**Plasmodium falciparum PF3D7_0314700 RING finger protein RNF1 [O97260]**

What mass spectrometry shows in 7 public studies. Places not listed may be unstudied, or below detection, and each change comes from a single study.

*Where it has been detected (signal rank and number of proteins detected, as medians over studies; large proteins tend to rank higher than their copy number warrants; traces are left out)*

gametocytes — rank 1100 of 4300 (1 study)
cultured cells — rank 1300 of 3800 (2 studies, 360 to 2300)
stage V gametocytes — rank 1100 of 2300 (1 study)
asexual blood stage (Plasmodium falciparum with Homo sapiens) — rank 2800 of 5900 (1 study)

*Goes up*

Plasmodium falciparum parasites in cultured human red blood cells, whole cell lysate; GID1 knockout vs wild type: 2-fold (n=5)
Plasmodium falciparum parasites in cultured human red blood cells, whole cell lysate; GID2 knockout vs wild type: 3.1-fold (n=5)

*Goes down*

Plasmodium falciparum gametocytes in cultured human red blood cells; GD1 knockout vs wild type, day 3: 1.6-fold (n=5)

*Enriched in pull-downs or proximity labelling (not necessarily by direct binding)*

streptavidin pull-downs from asynchronous blood-stage Plasmodium falciparum parasites with endogenously tagged AP4 mu subunit and C-terminally fused miniTurbo; rapalog vs no rapalog (C-terminal miniTurbo): 2.2-fold (n=2)
streptavidin pull-downs from Plasmodium falciparum NF54 gametocytes; Md1-TurboID with biotin vs untagged wild type: quantified only in Md1-TurboID +biotin (n=3)
streptavidin pull-downs from Plasmodium falciparum NF54 gametocytes; Md1-TurboID with biotin vs Md1-TurboID without biotin: 3-fold (n=3)
anti-FLAG pull-downs from stage V gametocytes of Plasmodium falciparum NF54/iGP2; Pfs230-FLAG pull-down vs wild-type (untagged) pull-down: 3.3-fold (n=3)